Mitochondrial ribonuclease P catalytic subunit (PRORP) in Chlorocebus sabaeus [A0A0D9RSQ9]

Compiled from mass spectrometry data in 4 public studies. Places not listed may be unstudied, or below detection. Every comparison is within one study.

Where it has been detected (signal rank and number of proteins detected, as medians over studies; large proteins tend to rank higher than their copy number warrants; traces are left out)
- Vero E6 cells	no. 1900 of 5100 (2 studies)
- Vero E6 cells (Chlorocebus sabaeus with Severe acute respiratory syndrome coronavirus 2)	no. 1900 of 4400 (3 studies, 1200 to 2200)
- COS-7 cells	no. 3100 of 7900 (1 study)